**Chaperone protein DnaK (dnaK), Akkermansia muciniphila [B2UKV6]**

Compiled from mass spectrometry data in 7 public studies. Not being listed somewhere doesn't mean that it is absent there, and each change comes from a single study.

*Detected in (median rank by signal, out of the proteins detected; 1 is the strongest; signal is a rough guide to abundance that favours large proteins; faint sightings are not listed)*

• cultured cells | no. 45 of 1300 (5 studies, 5 to 180)
• feces (Mus musculus with Bacteroides caecimuris with Akkermansia muciniphila) | no. 660 of 3900 (1 study)

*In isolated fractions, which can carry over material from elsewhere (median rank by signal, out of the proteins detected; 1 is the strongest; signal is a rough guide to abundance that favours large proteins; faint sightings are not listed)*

• cultured cells, EV-free supernatant | no. 3 of 1000 (1 study)

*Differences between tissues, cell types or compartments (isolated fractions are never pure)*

• extracellular vesicles vs EV-free supernatant [secreted fractions of Akkermansia muciniphila culture medium]: 49× lower (n=3)